Arabidopsis thaliana At5g13260 – Coiled-coil domain-containing protein SCD2 [AT5G13260]

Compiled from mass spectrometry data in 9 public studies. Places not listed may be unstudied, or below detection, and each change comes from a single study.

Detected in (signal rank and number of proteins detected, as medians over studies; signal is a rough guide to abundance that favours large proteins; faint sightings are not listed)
  cell suspension culture — no. 2800 of 4800 (1 study)
  whole plant — no. 4200 of 10000 (1 study)
  seedling — no. 3400 of 6100 (4 studies, 1800 to 4400)

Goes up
  carbon starvation vs control with carbon, in atg7 knockout, in Arabidopsis thaliana plants: 2.5× (n=4)

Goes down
  Cvi-0 vs Col-0, imbibed seeds, monosomal fraction, in seeds of Arabidopsis thaliana accession Cvi-0 vs seeds of Arabidopsis thaliana accession Col-0: 2.8× (n=3)
  8 h white light vs 0 h (etiolated), in whole seedlings of Arabidopsis thaliana Col-0 grown 3 days in the dark: 2.1× (n=3)
  12 h white light vs 0 h (etiolated), in whole seedlings of Arabidopsis thaliana Col-0 grown 3 days in the dark: 2.6× (n=3)
  24 h white light vs 0 h (etiolated), in whole seedlings of Arabidopsis thaliana Col-0 grown 3 days in the dark: 4.2× (n=3)
  48 h white light vs 0 h (etiolated), in whole seedlings of Arabidopsis thaliana Col-0 grown 3 days in the dark: 9.1× (n=3); this study has 2 more such comparisons
  nitrogen starvation vs control with nitrogen, in atg5 knockout, in Arabidopsis thaliana plants: 2.3× (n=4)
  nitrogen starvation vs control with nitrogen, in atg7 knockout, in Arabidopsis thaliana plants: 2.7× (n=4)
  nitrogen starvation vs control with nitrogen, in atg8 nine-gene mutant, in Arabidopsis thaliana plants: 2.5× (n=4)

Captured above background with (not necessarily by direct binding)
  ERC1-TurboID pull-down vs TurboID alone, in streptavidin pull-downs of biotinylated proteins from Arabidopsis thaliana seedlings expressing TurboID: 3× (n=3)